Sus scrofa COIL – Coilin

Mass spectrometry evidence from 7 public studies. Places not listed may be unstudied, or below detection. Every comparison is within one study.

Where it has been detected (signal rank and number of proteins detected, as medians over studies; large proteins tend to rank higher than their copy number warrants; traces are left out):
- sperm [#740 of 1700 (1 study)]
- sperm [#970 of 1800 (1 study)]
- granulosa cells [#2200 of 4300 (1 study)]
- pancreas [#3600 of 6500 (2 studies, 3500 to 3700)]
- liver [#3400 of 5600 (1 study)]
- pancreatic ductal organoids [#4900 of 8300 (1 study)]